Title: GOLD domain-containing protein (VIT_14s0108g01140), Vitis vinifera [F6H5V7]

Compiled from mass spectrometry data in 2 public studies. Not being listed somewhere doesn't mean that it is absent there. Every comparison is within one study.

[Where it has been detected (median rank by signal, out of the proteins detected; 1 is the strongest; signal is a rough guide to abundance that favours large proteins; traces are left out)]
- leaf petiole  no. 810 of 3900 (1 study)
- berry mesocarp  no. 500 of 1400 (1 study)
- leaf petiole (Vitis vinifera with Grapevine red blotch virus)  no. 990 of 4000 (1 study)

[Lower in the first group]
- post-veraison vs pre-veraison, in berry mesocarp of Niagara Rosada grapevine: 2.1-fold (n=3)
- post-veraison vs veraison, in berry mesocarp of Niagara Rosada grapevine: 1.5-fold (n=3)